Title: mtlD, Mannitol-1-phosphate 5-dehydrogenase, Escherichia coli

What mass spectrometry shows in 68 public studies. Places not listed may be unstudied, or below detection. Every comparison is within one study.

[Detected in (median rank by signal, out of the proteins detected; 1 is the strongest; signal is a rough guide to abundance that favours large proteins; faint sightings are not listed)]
- cultured cells (Escherichia coli with Escherichia virus T7) [no. 290 of 2700 (1 study)]
- cultured cells (Escherichia coli with Eggerthella lenta) [no. 240 of 1300 (1 study)]
- adhered cells [no. 320 of 1000 (1 study)]
- cultured cells (Escherichia coli with Escherichia phage hildybeyeler) [no. 610 of 2400 (1 study)]
- cultured cells [no. 560 of 1700 (60 studies, middle half 330 to 730)]
- biofilm [no. 680 of 2100 (2 studies, 550 to 810)]
- cultured cells (Escherichia coli with Piromyces finnis) [no. 740 of 1600 (1 study)]

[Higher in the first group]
- Escherichia coli K12 cells recovered from titanium discs after 24 h; nanopillar surface NW-850-5 vs smooth titanium control surface: 1.3-fold (n=3)
- Escherichia coli K-12 DH5α cells grown in M9LB medium; early stationary phase vs exponential phase: 1.8-fold (n=3)
- Escherichia coli K-12 MG1655 cultures; 5x rnpA49 amplification vs rnpA49 parent, both at 30 C: 1.6-fold (n=2)

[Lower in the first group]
- biofilms of Escherichia coli strain Ec223; TMN vs water control: 1.7-fold (n=4)
- Escherichia coli MG1655 cultures; ssrA deletion vs wild type, mid-log in LB: 1.6-fold (n=3)
- Escherichia coli W3110 Δrha cells carrying a rhamnose-inducible expression vector, grown in LB; periplasmic hGH production (PhoA signal peptide) vs empty vector: quantified only in empty vector (n=3)
- uropathogenic Escherichia coli CFT073 cells grown in MOPS glucose minimal medium; aerobic vs anaerobic growth, wild type: 1.6-fold (n=3)
- Escherichia coli K-12 cells growing in LB; 90 min outgrowth vs stationary phase (0 min): 25-fold (n=2)
- Escherichia coli K-12 MG1655 cells grown in Gutnick minimal medium and nitrogen-starved for 24 h; hfq deletion vs wild type: 1.7-fold (n=3)
- Escherichia coli ATCC 25922 grown to early stationary phase in Mueller-Hinton broth; nitroxoline-resistant mutant M10 vs wild type: 2.8-fold (n=4)
- Escherichia coli ATCC 25922 cultures in LB medium; recA deletion vs wild type, both treated with ciprofloxacin: 1.8-fold (n=6)
- Escherichia coli clinical isolate FI10 cultures in LB medium; recA deletion vs wild type, both treated with ciprofloxacin: 1.9-fold (n=6)
- Escherichia coli clinical isolate FI14 cultures in LB medium; recA deletion vs wild type, both treated with ciprofloxacin: 1.9-fold (n=6)
- Escherichia coli BW25113 cells grown anaerobically in LB with nitrate; tusA deletion vs wild type: 1.8-fold (n=3)
- Escherichia coli BW25113 cells grown anaerobically in LB with nitrate; mnmA deletion vs wild type: 1.6-fold (n=3)
- Escherichia coli ATCC 25922 cells grown in LB to early stationary phase; corramycin (0.125x MIC) vs DMSO: 1.7-fold (n=4)
- engineered formatotrophic Escherichia coli K4 strains; evolved K4Me2 vs K4e parental strain: 1.6-fold (n=3)

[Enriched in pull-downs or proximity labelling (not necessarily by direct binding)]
- photoaffinity probe streptavidin pull-downs from Escherichia coli K-12 lysate; phosphohistidine analog probe pull-down vs methyl control probe pull-down: quantified only in pHis analog probe (n=3)

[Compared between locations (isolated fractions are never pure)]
- Escherichia coli K-12 MG1655 cells grown in LB to early stationary phase; Tris/Triton X-100-soluble fraction vs Tris-soluble fraction: quantified only in Tris-soluble (n=3)
- Escherichia coli cultured cells; outer membrane vesicles vs parent whole bacteria: 41-fold lower (n=3)